## Sus scrofa OSTF1 (Osteoclast-stimulating factor 1)

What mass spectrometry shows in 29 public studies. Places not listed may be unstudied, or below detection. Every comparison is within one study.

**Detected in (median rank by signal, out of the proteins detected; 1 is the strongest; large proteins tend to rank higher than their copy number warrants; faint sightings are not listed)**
monocyte-derived macrophages (Sus scrofa with Suid alphaherpesvirus 1); no. 35 of 200 (1 study)
monocyte-derived macrophages; no. 33 of 170 (1 study)
peripheral blood mononuclear cells; no. 200 of 2800 (1 study)
lung; no. 340 of 2800 (2 studies, 97 to 590)
airway leukocytes; no. 400 of 2400 (1 study)
pancreatic ductal organoids; no. 770 of 8300 (1 study)
IPEC-J2 cells; no. 380 of 2000 (1 study)
IPEC-J2 cells (Sus scrofa with Salmonella enterica); no. 450 of 2100 (1 study)
monocyte-derived macrophages (Sus scrofa with African swine fever virus); no. 220 of 420 (2 studies, 55 to 390)
lung; no. 760 of 4200 (2 studies, 520 to 1000)
lung lower lobe; no. 680 of 3200 (1 study)
stomach pylorus; no. 720 of 3000 (1 study)
lung upper lobe; no. 740 of 2900 (1 study)
jejunum; no. 530 of 1300 (1 study)
jejunum (Sus scrofa domesticus with Porcine epidemic diarrhea virus); no. 520 of 1300 (1 study)
pancreas; no. 1200 of 6500 (2 studies, 1000 to 1300)
jejunum; no. 1100 of 3500 (1 study)
heart left ventricle; no. 1100 of 3500 (1 study)
liver; no. 1400 of 5600 (1 study)
duodenum; no. 1100 of 3500 (1 study)
vocal fold; no. 760 of 1600 (1 study)
small intestine submucosa; no. 740 of 1300 (1 study)
muscle satellite cells; no. 1100 of 2700 (1 study)
adenohypophysis; no. 1200 of 2600 (1 study)
longissimus dorsi muscle; no. 1800 of 5100 (1 study)
anterior pituitary cells; no. 2100 of 6400 (1 study)
cecum; no. 1600 of 3500 (1 study)
endometrium; no. 2000 of 5100 (1 study)
skeletal muscle; no. 1300 of 2100 (1 study)
distal colon; no. 1600 of 3200 (1 study)
right atrium; no. 2100 of 5200 (1 study)
proximal colon; no. 1700 of 3500 (1 study)
right ventricle; no. 2200 of 5000 (1 study)
WSL cells; no. 1800 of 3300 (2 studies, 1600 to 2000)
granulosa cells; no. 2100 of 4300 (1 study)
left atrium; no. 2400 of 5200 (1 study)
left ventricle; no. 2500 of 5000 (1 study)
ileum; no. 2000 of 3300 (1 study)
caudate nucleus; no. 2600 of 5100 (1 study)
cerebral cortex; no. 2900 of 4600 (1 study)

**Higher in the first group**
Duchenne muscular dystrophy model (DMD exon 52 deletion) vs wild type, in skeletal muscle (tibialis cranialis) of 3.5-month-old pigs: 1.7× (n=3)